**BT_3780 (Putative glycosidase, PH117-related) in Bacteroides thetaiotaomicron**

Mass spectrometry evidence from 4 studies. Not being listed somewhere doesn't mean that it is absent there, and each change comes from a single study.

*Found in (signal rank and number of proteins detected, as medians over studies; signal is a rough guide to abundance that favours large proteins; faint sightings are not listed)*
* cultured cells (Bacteroides thetaiotaomicron with Agathobacter rectalis): no. 840 of 2000 (1 study)
* cultured cells: no. 800 of 1700 (2 studies, 480 to 1100)

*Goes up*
* yeast protein vs glucose as sole carbon source, in Bacteroides thetaiotaomicron VPI-5482 cultures in minimal medium: quantified only in Yeast protein (n=3)
* co-culture with Agathobacter rectalis vs mono-culture, in Bacteroides thetaiotaomicron grown anaerobically in mGAM medium: 1.6-fold (n=4)
* rokA (glucokinase) deletion vs wild type, in whole cells of Bacteroides thetaiotaomicron VPI-5482: 2.1-fold (n=5)
* rokA deletion in ppGpp0 background vs ppGpp0 alone, in whole cells of Bacteroides thetaiotaomicron VPI-5482: 1.6-fold (n=6)

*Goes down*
* egg-white protein vs yeast protein as sole carbon source, in Bacteroides thetaiotaomicron VPI-5482 cultures in minimal medium: quantified only in Yeast protein (n=4)
* BT1221 (G6PDH) deletion vs wild type, in whole cells of Bacteroides thetaiotaomicron VPI-5482: 1.9-fold (n=6)